# CDC42 Cell division control protein 42 homolog in Bos taurus

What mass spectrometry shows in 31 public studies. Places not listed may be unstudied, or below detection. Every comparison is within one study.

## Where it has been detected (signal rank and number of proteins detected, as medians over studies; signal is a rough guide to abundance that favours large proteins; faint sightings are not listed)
milk somatic cells — rank 160 of 1500 (1 study)
submandibular gland — rank 260 of 3100 (1 study)
granulosa cells — rank 360 of 4100 (1 study)
milk (Bos mutus with Bos taurus) — rank 120 of 410 (1 study)
sour cream (microbial community with Bos taurus) — rank 130 of 400 (1 study)
milk — rank 130 of 400 (3 studies, 81 to 150)
cumulus cells — rank 360 of 2100 (1 study)
cerebral cortex — rank 310 of 1200 (1 study)
cottage cheese (microbial community with Bos taurus) — rank 240 of 700 (1 study)
yogurt (microbial community with Bos taurus) — rank 250 of 580 (1 study)
endometrial epithelial cells — rank 430 of 1700 (1 study)
anterior pituitary — rank 670 of 3800 (1 study)
corpus luteum — rank 450 of 1700 (1 study)
testis — rank 760 of 4400 (1 study)
kidney — rank 840 of 5200 (1 study)
embryo — rank 520 of 1700 (1 study)
rumen epithelium — rank 760 of 3000 (1 study)
liver — rank 430 of 720 (1 study)
arcuate nucleus — rank 1100 of 4300 (1 study)
Brie cheese (microbial community with Bos taurus) — rank 640 of 1400 (1 study)
8-12 cell embryo — rank 680 of 1600 (1 study)
blastocyst — rank 850 of 2200 (2 studies, 380 to 1300)
myoblasts — rank 1400 of 4800 (1 study)
4-6 cell embryo — rank 800 of 1600 (1 study)
MDBK cells (Bos taurus with Caprine alphaherpesvirus 1) — rank 1900 of 3100 (1 study)
MDBK cells — rank 1900 of 3100 (1 study)

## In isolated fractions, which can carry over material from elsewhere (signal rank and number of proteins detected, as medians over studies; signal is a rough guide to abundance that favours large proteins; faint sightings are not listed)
seminal plasma, extracellular vesicles — rank 120 of 1800 (1 study)
rod outer segments, membranes — rank 180 of 2900 (1 study)
milk, extracellular vesicles — rank 79 of 490 (1 study)
uterine fluid, extracellular vesicles — rank 180 of 1600 (2 studies, 96 to 270)
heart, mitochondria — rank 310 of 3500 (1 study)
BL20 cells, extracellular vesicles (Bos taurus with Theileria annulata) — rank 150 of 810 (1 study)
infant formula, extracellular vesicles — rank 140 of 480 (1 study)
blood serum, filter-retained particles — rank 240 of 1100 (1 study)
lens cortex, insoluble fraction — rank 320 of 1200 (1 study)

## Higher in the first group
pregnancy month >7 vs month 1-2 [corpus luteum of German Fleckvieh dairy cows]: 1.6x (n=8)
conventional differentiation medium vs undifferentiated myoblasts in myoblast medium [primary bovine myoblast lines derived from skeletal muscle and expanded in culture]: 1.5x (n=2)

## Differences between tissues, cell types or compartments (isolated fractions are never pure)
outer cortex region 2 vs inner cortex [insoluble fraction of lens cortex fiber cells from bovine lenses]: 1.7x higher (n=4)